**COLEC12, Collectin-12 in Equus caballus**

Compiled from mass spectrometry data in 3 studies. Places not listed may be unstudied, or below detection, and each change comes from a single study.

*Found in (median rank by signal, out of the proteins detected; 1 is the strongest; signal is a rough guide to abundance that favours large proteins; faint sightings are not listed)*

articular cartilage	no. 1000 of 3000 (1 study)
superficial digital flexor tendon	no. 1300 of 4600 (1 study)
deep digital flexor tendon	no. 1400 of 3900 (1 study)
common digital extensor tendon	no. 1600 of 3800 (1 study)
right ventricle	no. 3100 of 4600 (1 study)
right atrium	no. 3200 of 4800 (1 study)